## Calcium-transporting ATPase (ATP2B4), Sus scrofa

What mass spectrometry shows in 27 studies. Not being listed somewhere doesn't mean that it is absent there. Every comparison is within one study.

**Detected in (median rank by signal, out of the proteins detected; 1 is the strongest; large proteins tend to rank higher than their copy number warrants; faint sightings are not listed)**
* anterior pituitary cells: rank 200 of 6400 (1 study)
* cerebral cortex: rank 320 of 4600 (1 study)
* caudate nucleus: rank 380 of 5100 (1 study)
* endometrium: rank 460 of 5100 (1 study)
* artery: rank 420 of 2100 (1 study)
* lung: rank 760 of 4600 (1 study)
* proximal colon: rank 710 of 3500 (1 study)
* lung lower lobe: rank 710 of 3200 (1 study)
* cecum: rank 760 of 3500 (1 study)
* jejunum (Sus scrofa domesticus with Porcine epidemic diarrhea virus): rank 480 of 1300 (1 study)
* jejunum: rank 490 of 1300 (1 study)
* lung upper lobe: rank 740 of 2900 (1 study)
* duodenum: rank 850 of 3500 (1 study)
* glomerulus: rank 570 of 1400 (1 study)
* airway leukocytes: rank 770 of 2400 (1 study)
* lung: rank 1000 of 4200 (2 studies, 950 to 1100)
* left ventricle: rank 1100 of 5000 (1 study)
* sperm: rank 670 of 1500 (2 studies, 280 to 1000)
* sperm: rank 710 of 1700 (1 study)
* longissimus dorsi muscle: rank 1300 of 5100 (1 study)
* right ventricle: rank 1300 of 5000 (1 study)
* jejunum: rank 1100 of 3500 (1 study)
* right atrium: rank 1300 of 5200 (1 study)
* distal colon: rank 1100 of 3200 (1 study)
* heart: rank 730 of 1400 (1 study)
* stomach pylorus: rank 1100 of 3000 (1 study)
* left atrium: rank 1700 of 5200 (1 study)
* pancreatic ductal organoids: rank 2100 of 8300 (1 study)
* ileum: rank 1400 of 3300 (1 study)
* IPEC-J2 cells (Sus scrofa with Salmonella enterica): rank 1100 of 2100 (1 study)
* heart: rank 1300 of 2400 (1 study)
* heart left ventricle: rank 1600 of 3500 (1 study)
* stomach fundus: rank 1400 of 2400 (1 study)
* breast: rank 1400 of 2200 (1 study)
* skeletal muscle: rank 1700 of 3000 (1 study)
* granulosa cells: rank 2000 of 3100 (1 study)
* pancreas: rank 3800 of 6500 (2 studies, 3300 to 4300)

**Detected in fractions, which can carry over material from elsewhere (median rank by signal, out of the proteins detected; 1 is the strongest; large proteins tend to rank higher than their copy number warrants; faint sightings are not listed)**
* artery, decellularized extracellular matrix: rank 400 of 2400 (1 study)
* gastric parietal cells, stimulation-associated vesicles: rank 580 of 2400 (1 study)
* gastric parietal cells, tubulovesicles: rank 620 of 2400 (1 study)

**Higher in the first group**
* backfat of Ningxiang barrow pigs; 360 days vs 60 days of age: 1.3x (n=3)

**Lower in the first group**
* longissimus dorsi muscle of large-body Lijiang pigs; 6 months vs 0 months old, large-body Lijiang pigs: 2.3x (n=3)
* longissimus dorsi muscle of small-body Lijiang pigs; 6 months vs 0 months old, small-body Lijiang pigs: 1.6x (n=3)